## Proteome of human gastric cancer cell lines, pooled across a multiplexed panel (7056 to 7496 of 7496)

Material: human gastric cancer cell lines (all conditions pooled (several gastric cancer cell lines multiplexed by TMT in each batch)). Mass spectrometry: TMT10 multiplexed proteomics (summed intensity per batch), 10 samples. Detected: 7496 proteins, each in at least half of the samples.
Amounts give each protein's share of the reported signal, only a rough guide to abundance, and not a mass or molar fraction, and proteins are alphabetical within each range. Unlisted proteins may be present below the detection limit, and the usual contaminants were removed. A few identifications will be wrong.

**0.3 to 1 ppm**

| gene | name |
| --- | --- |
| ADAM8 | Disintegrin and metalloproteinase domain-containing protein 8 |
| ADGRL2 | Adhesion G protein-coupled receptor L2 |
| ADSS1 | Adenylosuccinate synthetase isozyme 1 |
| AFF1 | AF4/FMR2 family member 1 |
| AMOTL2 | Angiomotin-like protein 2 |
| ANKRD10 | Ankyrin repeat domain-containing protein 10 |
| ATF6B | Cyclic AMP-dependent transcription factor ATF-6 beta |
| BTBD1 | BTB/POZ domain-containing protein 1 |
| C3orf33 | Protein C3orf33 |
| CCDC117 | Coiled-coil domain-containing protein 117 |
| CCDC28A | Coiled-coil domain-containing protein 28A |
| CDC7 | Cell division cycle 7-related protein kinase |
| CENPT | Centromere protein T |
| CEP57 | Centrosomal protein of 57 kDa |
| CHD6 | Chromodomain-helicase-DNA-binding protein 6 |
| COL9A3 | Collagen alpha-3(IX) chain |
| CT83 | Kita-kyushu lung cancer antigen 1 |
| DCAF10 | DDB1- and CUL4-associated factor 10 |
| DOT1L | Histone-lysine N-methyltransferase, H3 lysine-79 specific |
| EXT1 | Exostosin-1 |
| FHIP1B | FHF complex subunit HOOK-interacting protein 1B |
| FKRP | Ribitol 5-phosphate transferase FKRP |
| FOXA3 | Hepatocyte nuclear factor 3-gamma |
| FUT4 | Alpha-(1,3)-fucosyltransferase 4 |
| GNG7 | Guanine nucleotide-binding protein G(I)/G(S)/G(O) subunit gamma-7 |
| HAUS5 | HAUS augmin-like complex subunit 5 |
| HOXA13 | Homeobox protein Hox-A13 |
| HYI | Putative hydroxypyruvate isomerase |
| IGFBP6 | Insulin-like growth factor-binding protein 6 |
| IL27RA | Interleukin-27 receptor subunit alpha |
| JADE3 | Protein Jade-3 |
| KBTBD2 | Kelch repeat and BTB domain-containing protein 2 |
| KCTD9 | BTB/POZ domain-containing protein KCTD9 |
| KIRREL1 | Kin of IRRE-like protein 1 |
| LYSMD2 | LysM and putative peptidoglycan-binding domain-containing protein 2 |
| LZTR1 | Leucine-zipper-like transcriptional regulator 1 |
| MAD2L2 | Mitotic spindle assembly checkpoint protein MAD2B |
| MAP2K6 | Dual specificity mitogen-activated protein kinase kinase 6 |
| MIGA2 | Mitoguardin 2 |
| MLLT3 | Protein AF-9 |
| MSL3 | MSL complex subunit 3 |
| MTSS2 | Protein MTSS 2 |
| NAPEPLD | N-acyl-phosphatidylethanolamine-hydrolyzing phospholipase D |
| NEIL2 | Endonuclease 8-like 2 |
| NFKBIE | NF-kappa-B inhibitor epsilon |
| NPNT | Nephronectin |
| PATZ1 | POZ-, AT hook-, and zinc finger-containing protein 1 |
| PBLD | Phenazine biosynthesis-like domain-containing protein |
| PCGF5 | Polycomb group RING finger protein 5 |
| PDCD2 | Programmed cell death protein 2 |
| PGPEP1 | Pyroglutamyl-peptidase 1 |
| PIK3C2B | Phosphatidylinositol 4-phosphate 3-kinase C2 domain-containing subunit beta |
| PLAT | Tissue-type plasminogen activator |
| PMM1 | Phosphomannomutase 1 |
| PPARG | Peroxisome proliferator-activated receptor gamma |
| PPP1R9A | Neurabin-1 |
| PRMT7 | Protein arginine N-methyltransferase 7 |
| PRSS22 | Brain-specific serine protease 4 |
| PTK2B | Protein-tyrosine kinase 2-beta |
| PTPN3 | Tyrosine-protein phosphatase non-receptor type 3 |
| RAD51C | DNA repair protein RAD51 homolog 3 |
| RAP2A | Ras-related protein Rap-2a |
| RASSF7 | Ras association domain-containing protein 7 |
| RBFA | Putative ribosome-binding factor A, mitochondrial |
| RGL1 | Ral guanine nucleotide dissociation stimulator-like 1 |
| RRAD/GEM/REM1 | GTP-binding protein RAD |
| RUNDC1 | RUN domain-containing protein 1 |
| SATB2 | DNA-binding protein SATB2 |
| SMIM19 | Small integral membrane protein 19 |
| SPOP | Speckle-type POZ protein |
| SUCO | SUN domain-containing ossification factor |
| SYT7 | Synaptotagmin-7 |
| TAF1B | TATA box-binding protein-associated factor RNA polymerase I subunit B |
| TLCD4 | TLC domain-containing protein 4 |
| TMCC1 | Transmembrane and coiled-coil domains protein 1 |
| TMEM120B | Transmembrane protein 120B |
| TRERF1 | Transcriptional-regulating factor 1 |
| TSPAN31 | Tetraspanin-31 |
| TTC14 | Tetratricopeptide repeat protein 14 |
| TTC7A | Tetratricopeptide repeat protein 7A |
| TTPAL | Alpha-tocopherol transfer protein-like |
| USP30 | Ubiquitin carboxyl-terminal hydrolase 30 |
| WDR47 | WD repeat-containing protein 47 |
| WDSUB1 | WD repeat, SAM and U-box domain-containing protein 1 |
| WWP1 | NEDD4-like E3 ubiquitin-protein ligase WWP1 |
| ZBTB48 | Zinc finger and BTB domain-containing protein 48 |
| ZFX/ZFY | Zinc finger X-chromosomal protein |
| ZHX2 | Zinc fingers and homeoboxes protein 2 |
| ZNF212 | Zinc finger protein 212 |

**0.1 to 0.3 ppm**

| gene name | protein |
| --- | --- |
| ABHD17A | Alpha/beta hydrolase domain-containing protein 17A |
| ABL1 | Tyrosine-protein kinase ABL1 |
| ACE | Angiotensin-converting enzyme |
| ADAT2 | tRNA-specific adenosine deaminase 2 |
| ADCY6/ADCY5 | Adenylate cyclase type 6 |
| AFAP1L2 | Actin filament-associated protein 1-like 2 |
| ALKBH4 | Alpha-ketoglutarate-dependent dioxygenase alkB homolog 4 |
| AMD1 | S-adenosylmethionine decarboxylase proenzyme |
| ANKIB1 | Ankyrin repeat and IBR domain-containing protein 1 |
| ANKRD50 | Ankyrin repeat domain-containing protein 50 |
| AP1AR | AP-1 complex-associated regulatory protein |
| AP1S3 | AP-1 complex subunit sigma-3 |
| AP3B2 | AP-3 complex subunit beta-2 |
| AP3M2 | AP-3 complex subunit mu-2 |
| AP4M1 | AP-4 complex subunit mu-1 |
| AP5B1 | AP-5 complex subunit beta-1 |
| APC | Adenomatous polyposis coli protein |
| ARHGAP11A | Rho GTPase-activating protein 11A |
| ARHGEF17 | Rho guanine nucleotide exchange factor 17 |
| ARMC9 | LisH domain-containing protein ARMC9 |
| ARVCF | Splicing regulator ARVCF |
| ASXL2 | Putative Polycomb group protein ASXL2 |
| ATG2B | Autophagy-related protein 2 homolog B |
| AXIN2 | Axin-2 |
| BACH1 | Transcription regulator protein BACH1 |
| BAIAP2L2 | BAR/IMD domain-containing adapter protein 2-like 2 |
| BICD1 | Protein bicaudal D homolog 1 |
| BNIP3L/BNIP3 | BCL2/adenovirus E1B 19 kDa protein-interacting protein 3-like |
| BOK | Bcl-2-related ovarian killer protein |
| BSPRY | B box and SPRY domain-containing protein |
| BTD | Biotinidase |
| C1orf43 | Protein C1orf43 |
| C2orf69 | Mitochondrial protein C2orf69 |
| C3orf38 | Uncharacterized protein C3orf38 |
| CADPS | Calcium-dependent secretion activator 1 |
| CARD11 | Caspase recruitment domain-containing protein 11 |
| CBX2 | Chromobox protein homolog 2 |
| CCDC174 | Coiled-coil domain-containing protein 174 |
| CCDC61 | Centrosomal protein CCDC61 |
| CDC42BPG | Serine/threonine-protein kinase MRCK gamma |
| CENPE | Centromere-associated protein E |
| CENPH | Centromere protein H |
| CEP135 | Centrosomal protein of 135 kDa |
| CEP192 | Centrosomal protein of 192 kDa |
| CEP350 | Centrosome-associated protein 350 |
| CHIC2 | Cysteine-rich hydrophobic domain-containing protein 2 |
| CKAP2L | Cytoskeleton-associated protein 2-like |
| CLSPN | Claspin |
| CMPK2 | UMP-CMP kinase 2, mitochondrial |
| CNNM2 | Metal transporter CNNM2 |
| COX18 | Cytochrome c oxidase assembly protein COX18, mitochondrial |
| CPTP | Ceramide-1-phosphate transfer protein |
| CRACR2A | EF-hand calcium-binding domain-containing protein 4B |
| CSPP1 | Centrosome and spindle pole-associated protein 1 |
| CTSV | Cathepsin L2 |
| DBF4 | Protein DBF4 homolog A |
| DCAF11 | DDB1- and CUL4-associated factor 11 |
| DCAF6 | DDB1- and CUL4-associated factor 6 |
| DIS3L | DIS3-like exonuclease 1 |
| DMXL1 | DmX-like protein 1 |
| DNA2 | DNA replication ATP-dependent helicase/nuclease DNA2 |
| DNASE1L1 | Deoxyribonuclease-1-like 1 |
| DOCK11 | Dedicator of cytokinesis protein 11 |
| DONSON | Protein downstream neighbor of Son |
| DSE | Dermatan-sulfate epimerase |
| DTNA | Dystrobrevin alpha |
| DTNB | Dystrobrevin beta |
| DTWD1 | tRNA-uridine aminocarboxypropyltransferase 1 |
| DTX2 | Probable E3 ubiquitin-protein ligase DTX2 |
| DUSP9 | Dual specificity protein phosphatase 9 |
| DVL1/DVL1P1 | Segment polarity protein dishevelled homolog DVL-1 |
| E2F3 | Transcription factor E2F3 |
| E4F1 | Transcription factor E4F1 |
| EMB | Embigin |
| ENTPD2 | Ectonucleoside triphosphate diphosphohydrolase 2 |
| EPC1 | Enhancer of polycomb homolog 1 |
| EPN3 | Epsin-3 |
| ERICH1 | Glutamate-rich protein 1 |
| ERO1B | ERO1-like protein beta |
| ERRFI1 | ERBB receptor feedback inhibitor 1 |
| EXTL2 | Exostosin-like 2 |
| F2RL1 | Proteinase-activated receptor 2 |
| FAM120B | Constitutive coactivator of peroxisome proliferator-activated receptor gamma |
| FAM221A | Protein FAM221A |
| FAM241A | Uncharacterized protein FAM241A |
| FAM3A | Protein FAM3A |
| FANCM | Fanconi anemia group M protein |
| FASTKD3 | FAST kinase domain-containing protein 3, mitochondrial |
| FBLN2 | Fibulin-2 |
| FBXL8 | F-box/LRR-repeat protein 8 |
| FBXO45 | F-box/SPRY domain-containing protein 1 |
| FILIP1L | Filamin A-interacting protein 1-like |
| FLRT3 | Leucine-rich repeat transmembrane protein FLRT3 |
| FMNL3 | Formin-like protein 3 |
| FRMPD3 | FERM and PDZ domain-containing protein 3 |
| FUT11 | GDP-fucose protein O-fucosyltransferase 4 |
| GID4 | Glucose-induced degradation protein 4 homolog |
| GLRX2 | Glutaredoxin-2, mitochondrial |
| GPAM | Glycerol-3-phosphate acyltransferase 1, mitochondrial |
| GPSM1 | G-protein-signaling modulator 1 |
| GPSM2 | G-protein-signaling modulator 2 |
| GRHL1 | Grainyhead-like protein 1 homolog |
| GUCY2C | Guanylyl cyclase C |
| GZF1 | GDNF-inducible zinc finger protein 1 |
| HECTD4 | Probable E3 ubiquitin-protein ligase HECTD4 |
| HERC5 | E3 ISG15--protein ligase HERC5 |
| HPS5 | BLOC-2 complex member HPS5 |
| ICE2 | Little elongation complex subunit 2 |
| IFRD1 | Interferon-related developmental regulator 1 |
| IFT74 | Intraflagellar transport protein 74 homolog |
| IFT88 | Intraflagellar transport protein 88 homolog |
| IL13RA1 | Interleukin-13 receptor subunit alpha-1 |
| IMPACT | Protein IMPACT |
| INPP5B | Type II inositol 1,4,5-trisphosphate 5-phosphatase |
| INPP5F | Phosphatidylinositide phosphatase SAC2 |
| IRF2 | Interferon regulatory factor 2 |
| IRF9 | Interferon regulatory factor 9 |
| IRS2 | Insulin receptor substrate 2 |
| JADE2 | E3 ubiquitin-protein ligase Jade-2 |
| KATNB1 | Katanin p80 WD40 repeat-containing subunit B1 |
| KCNN4 | Intermediate conductance calcium-activated potassium channel protein 4 |
| KDM5B | Lysine-specific demethylase 5B |
| KIAA0930 | Uncharacterized protein KIAA0930 |
| KIFC3 | Kinesin-like protein KIFC3 |
| KLHDC10 | Kelch domain-containing protein 10 |
| KLHL9 | Kelch-like protein 9 |
| KRIT1 | Krev interaction trapped protein 1 |
| LAMA4 | Laminin subunit alpha-4 |
| LCMT2 | tRNA wybutosine-synthesizing protein 4 |
| LIAS | Lipoyl synthase, mitochondrial |
| LIN54 | Protein lin-54 homolog |
| LPIN1 | Phosphatidate phosphatase LPIN1 |
| LRG1 | Leucine-rich alpha-2-glycoprotein |
| LRP5 | Low-density lipoprotein receptor-related protein 5 |
| LRP6 | Low-density lipoprotein receptor-related protein 6 |
| LYPD5 | Ly6/PLAUR domain-containing protein 5 |
| MAGEA10 | Melanoma-associated antigen 10 |
| MAGEC2 | Melanoma-associated antigen C2 |
| MAP3K11 | Mitogen-activated protein kinase kinase kinase 11 |
| MAP3K6 | Mitogen-activated protein kinase kinase kinase 6 |
| MASTL | Serine/threonine-protein kinase greatwall |
| MBNL3 | Muscleblind-like protein 3 |
| MCF2L | Guanine nucleotide exchange factor DBS |
| METTL18 | Histidine protein methyltransferase 1 homolog |
| MFSD14B | Hippocampus abundant transcript-like protein 1 |
| MFSD8 | Major facilitator superfamily domain-containing protein 8 |
| MKRN1 | E3 ubiquitin-protein ligase makorin-1 |
| MOCOS | Molybdenum cofactor sulfurase |
| MSI1 | RNA-binding protein Musashi homolog 1 |
| MTBP | Mdm2-binding protein |
| N4BP1 | NEDD4-binding protein 1 |
| NCOA1 | Nuclear receptor coactivator 1 |
| NDOR1 | NADPH-dependent diflavin oxidoreductase 1 |
| NEBL | Nebulette |
| NEGR1 | Neuronal growth regulator 1 |
| NEK3 | Serine/threonine-protein kinase Nek3 |
| NEXN | Nexilin |
| NFKBIL1 | NF-kappa-B inhibitor-like protein 1 |
| NMT2 | Glycylpeptide N-tetradecanoyltransferase 2 |
| NPRL3 | GATOR1 complex protein NPRL3 |
| NPTX1 | Neuronal pentraxin-1 |
| NR2C1 | Nuclear receptor subfamily 2 group C member 1 |
| NSUN3 | tRNA (cytosine(34)-C(5))-methyltransferase, mitochondrial |
| NUDT14 | Uridine diphosphate glucose pyrophosphatase NUDT14 |
| OMA1 | Metalloendopeptidase OMA1, mitochondrial |
| PAFAH2 | Platelet-activating factor acetylhydrolase 2, cytoplasmic |
| PALD1 | Paladin |
| PAPOLG | Poly(A) polymerase gamma |
| PARP10 | Protein mono-ADP-ribosyltransferase PARP10 |
| PCSK5 | Proprotein convertase subtilisin/kexin type 5 |
| PDCD7 | Programmed cell death protein 7 |
| PDE4D | 3',5'-cyclic-AMP phosphodiesterase 4D |
| PDX1 | Pancreas/duodenum homeobox protein 1 |
| PEAK1 | Inactive tyrosine-protein kinase PEAK1 |
| PGAP4 | GPI-N-acetylgalactosamine transferase PGAP4 |
| PHF1 | PHD finger protein 1 |
| PHF20 | PHD finger protein 20 |
| PIAS2 | E3 SUMO-protein ligase PIAS2 |
| PIK3CA | Phosphatidylinositol 4,5-bisphosphate 3-kinase catalytic subunit alpha isoform |
| PIK3CB | Phosphatidylinositol 4,5-bisphosphate 3-kinase catalytic subunit beta isoform |
| PIKFYVE | 1-phosphatidylinositol 3-phosphate 5-kinase |
| PLEKHH3 | Pleckstrin homology domain-containing family H member 3 |
| PLXND1 | Plexin-D1 |
| POLD4 | DNA polymerase delta subunit 4 |
| POTEI | POTE ankyrin domain family member I |
| PPCDC | Phosphopantothenoylcysteine decarboxylase |
| PPM1H | Protein phosphatase 1H |
| PPP1R13B | Apoptosis-stimulating of p53 protein 1 |
| PPP1R37 | Protein phosphatase 1 regulatory subunit 37 |
| PPRC1 | Peroxisome proliferator-activated receptor gamma coactivator-related protein 1 |
| PRMT9 | Protein arginine N-methyltransferase 9 |
| PROS1 | Vitamin K-dependent protein S |
| PTAR1 | Protein prenyltransferase alpha subunit repeat-containing protein 1 |
| PWWP3A | PWWP domain-containing DNA repair factor 3A |
| PYROXD2 | Pyridine nucleotide-disulfide oxidoreductase domain-containing protein 2 |
| PYURF | Protein preY, mitochondrial |
| R3HDM4 | R3H domain-containing protein 4 |
| RAB17 | Ras-related protein Rab-17 |
| RABL2B/RABL2A | Rab-like protein 2B |
| RAP1GAP | Rap1 GTPase-activating protein 1 |
| RAPGEF2 | Rap guanine nucleotide exchange factor 2 |
| RASAL2 | Ras GTPase-activating protein nGAP |
| RASSF8 | Ras association domain-containing protein 8 |
| RBL2 | Retinoblastoma-like protein 2 |
| RFLNB | Refilin-B |
| RFWD3 | E3 ubiquitin-protein ligase RFWD3 |
| RGS19 | Regulator of G-protein signaling 19 |
| RHBDF1 | Inactive rhomboid protein 1 |
| RHOD | Rho-related GTP-binding protein RhoD |
| RILPL1 | RILP-like protein 1 |
| RNF10 | E3 ubiquitin-protein ligase RNF10 |
| RNF41 | E3 ubiquitin-protein ligase NRDP1 |
| SCAI | Protein SCAI |
| SEMA3A | Semaphorin-3A |
| SH2D3A | SH2 domain-containing protein 3A |
| SH3BP5L | SH3 domain-binding protein 5-like |
| SHROOM1 | Protein Shroom1 |
| SIPA1 | Signal-induced proliferation-associated protein 1 |
| SIVA1 | Apoptosis regulatory protein Siva |
| SIX4 | Homeobox protein SIX4 |
| SKA1 | SKA complex subunit 1 |
| SMCR8 | Guanine nucleotide exchange protein SMCR8 |
| SOX13 | Transcription factor SOX-13 |
| SP4 | Transcription factor Sp4 |
| SPRYD3 | SPRY domain-containing protein 3 |
| SPTLC3 | Serine palmitoyltransferase 3 |
| SRD5A3 | Polyprenal reductase |
| SSH2 | Protein phosphatase Slingshot homolog 2 |
| ST3GAL4 | CMP-N-acetylneuraminate-beta-galactosamide-alpha-2,3-sialyltransferase 4 |
| STC2 | Stanniocalcin-2 |
| STEAP4 | Metalloreductase STEAP4 |
| STK32C | Serine/threonine-protein kinase 32C |
| STN1 | CST complex subunit STN1 |
| STRIP2 | Striatin-interacting protein 2 |
| TAB2 | TGF-beta-activated kinase 1 and MAP3K7-binding protein 2 |
| TAF11 | Transcription initiation factor TFIID subunit 11 |
| TAFAZZIN | Tafazzin |
| TANGO6 | Transport and Golgi organization protein 6 homolog |
| TBC1D7 | TBC1 domain family member 7 |
| TBL1X | F-box-like/WD repeat-containing protein TBL1X |
| TBPL1 | TATA box-binding protein-like 1 |
| TFE3 | Transcription factor E3 |
| TGFB1I1 | Transforming growth factor beta-1-induced transcript 1 protein |
| TGFB2 | Transforming growth factor beta-2 proprotein |
| THTPA | Thiamine-triphosphatase |
| TIGD2 | Tigger transposable element-derived protein 2 |
| TIMM22 | Mitochondrial import inner membrane translocase subunit Tim22 |
| TINF2 | TERF1-interacting nuclear factor 2 |
| TMC7 | Transmembrane channel-like protein 7 |
| TMCO6 | Transmembrane and coiled-coil domain-containing protein 6 |
| TMEM147 | BOS complex subunit TMEM147 |
| TNFAIP8 | Tumor necrosis factor alpha-induced protein 8 |
| TPST2 | Protein-tyrosine sulfotransferase 2 |
| TRAF3IP1 | TRAF3-interacting protein 1 |
| TRIM13 | E3 ubiquitin-protein ligase TRIM13 |
| TRIM3 | Tripartite motif-containing protein 3 |
| TRIM31 | E3 ubiquitin-protein ligase TRIM31 |
| TRPC4AP | Short transient receptor potential channel 4-associated protein |
| TTC21B | Tetratricopeptide repeat protein 21B |
| TTC33 | Tetratricopeptide repeat protein 33 |
| TTC39B | Tetratricopeptide repeat protein 39B |
| TULP3 | Tubby-related protein 3 |
| UBXN2B | UBX domain-containing protein 2B |
| UEVLD | Ubiquitin-conjugating enzyme E2 variant 3 |
| ULBP3 | UL16-binding protein 3 |
| UNC13B | Protein unc-13 homolog B |
| USP25 | Ubiquitin carboxyl-terminal hydrolase 25 |
| USP40 | Ubiquitin carboxyl-terminal hydrolase 40 |
| VAMP4 | Vesicle-associated membrane protein 4 |
| VGLL4 | Transcription cofactor vestigial-like protein 4 |
| VPS13B | Intermembrane lipid transfer protein VPS13B |
| VPS35L | VPS35 endosomal protein-sorting factor-like |
| WDFY3 | WD repeat and FYVE domain-containing protein 3 |
| YOD1 | Ubiquitin thioesterase OTU1 |
| ZBTB41 | Zinc finger and BTB domain-containing protein 41 |
| ZCCHC4 | rRNA N(6)-adenosine-methyltransferase ZCCHC4 |
| ZDHHC17 | Palmitoyltransferase ZDHHC17 |
| ZDHHC6 | Palmitoyltransferase ZDHHC6 |
| ZFAND3 | AN1-type zinc finger protein 3 |
| ZFYVE1 | Zinc finger FYVE domain-containing protein 1 |
| ZFYVE27 | Protrudin |
| ZKSCAN8 | Zinc finger protein with KRAB and SCAN domains 8 |
| ZMIZ1 | Zinc finger MIZ domain-containing protein 1 |
| ZNF280D | Zinc finger protein 280D |
| ZNF524 | Zinc finger protein 524 |
| ZNF532 | Zinc finger protein 532 |
| ZNF627 | Zinc finger protein 627 |
| ZNF639 | Zinc finger protein 639 |
| ZNF654 | Zinc finger protein 654 |
| ZNF746/ZNF783 | Zinc finger protein 746 |
| ZNF865 | Zinc finger protein 865 |
| ZSWIM8 | Zinc finger SWIM domain-containing protein 8 |
| ZYG11B | Protein zyg-11 homolog B |

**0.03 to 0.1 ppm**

| gene | description |
| --- | --- |
| ABCD4 | Lysosomal cobalamin transporter ABCD4 |
| ACVR1 | Activin receptor type-1 |
| AGTPBP1 | Cytosolic carboxypeptidase 1 |
| AKTIP | AKT-interacting protein |
| ARL13B | ADP-ribosylation factor-like protein 13B |
| CA8 | Carbonic anhydrase-related protein |
| CCNT2 | Cyclin-T2 |
| CDAN1 | Codanin-1 |
| CDKN2C | Cyclin-dependent kinase 4 inhibitor C |
| CENPL | Centromere protein L |
| CHML | Rab proteins geranylgeranyltransferase component A 2 |
| CLEC3B | Tetranectin |
| CSF1 | Macrophage colony-stimulating factor 1 |
| CXXC5 | CXXC-type zinc finger protein 5 |
| CYB5R4 | Cytochrome b5 reductase 4 |
| FA2H | Fatty acid 2-hydroxylase |
| FOS | Protein c-Fos |
| FSD1 | Fibronectin type III and SPRY domain-containing protein 1 |
| FSD1L | FSD1-like protein |
| GBP3 | Guanylate-binding protein 3 |
| ITPR1 | Inositol 1,4,5-trisphosphate-gated calcium channel ITPR1 |
| LRRC8B | Volume-regulated anion channel subunit LRRC8B |
| LTBP1 | Latent-transforming growth factor beta-binding protein 1 |
| LY6D | Lymphocyte antigen 6D |
| MAP7D2 | MAP7 domain-containing protein 2 |
| MARF1 | Meiosis regulator and mRNA stability factor 1 |
| MTRF1 | Peptide chain release factor 1, mitochondrial |
| NIPAL3 | NIPA-like protein 3 |
| OSBPL6 | Oxysterol-binding protein-related protein 6 |
| PKD2 | Polycystin-2 |
| PLEKHA3 | Pleckstrin homology domain-containing family A member 3 |
| POLI | DNA polymerase iota |
| PORCN | Protein-serine O-palmitoleoyltransferase porcupine |
| PRKD1 | Serine/threonine-protein kinase D1 |
| PRR14 | Proline-rich protein 14 |
| RAD17 | Cell cycle checkpoint protein RAD17 |
| RGL2 | Ral guanine nucleotide dissociation stimulator-like 2 |
| RNASEL | 2-5A-dependent ribonuclease |
| RNF168 | E3 ubiquitin-protein ligase RNF168 |
| SAMD4A | Protein Smaug homolog 1 |
| SCNM1 | Sodium channel modifier 1 |
| SIX1/SIX2 | Homeobox protein SIX1 |
| SLC35B3 | Adenosine 3'-phospho 5'-phosphosulfate transporter 2 |
| SMDT1 | Essential MCU regulator, mitochondrial |
| TBC1D1 | TBC1 domain family member 1 |
| TCHP | Trichoplein keratin filament-binding protein |
| TEDC1 | Tubulin epsilon and delta complex protein 1 |
| TMCO4 | Transmembrane and coiled-coil domain-containing protein 4 |
| TMOD2 | Tropomodulin-2 |
| TNFAIP3 | Tumor necrosis factor alpha-induced protein 3 |
| TNKS | Poly [ADP-ribose] polymerase tankyrase-1 |
| TPGS1 | Tubulin polyglutamylase complex subunit 1 |
| ULK1 | Serine/threonine-protein kinase ULK1 |
| URGCP | Up-regulator of cell proliferation |
| WDR24 | GATOR2 complex protein WDR24 |
| ZFAND1 | AN1-type zinc finger protein 1 |
| ZNF526 | Zinc finger protein 526 |

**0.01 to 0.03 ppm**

| gene | name |
| --- | --- |
| EFNA1 | Ephrin-A1 |
| RTEL1 | Regulator of telomere elongation helicase 1 |